Title: MTREX – Mtr4 exosome RNA helicase, Chlorocebus sabaeus

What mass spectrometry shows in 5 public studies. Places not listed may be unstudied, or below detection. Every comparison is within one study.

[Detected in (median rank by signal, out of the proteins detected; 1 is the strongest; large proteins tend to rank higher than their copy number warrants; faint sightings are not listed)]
COS-7 cells	rank 980 of 7900 (1 study)
Vero E6 cells (Chlorocebus sabaeus with Severe acute respiratory syndrome coronavirus 2)	rank 1300 of 4300 (4 studies, 920 to 1600)
Vero E6 cells	rank 1800 of 5100 (2 studies, 980 to 2600)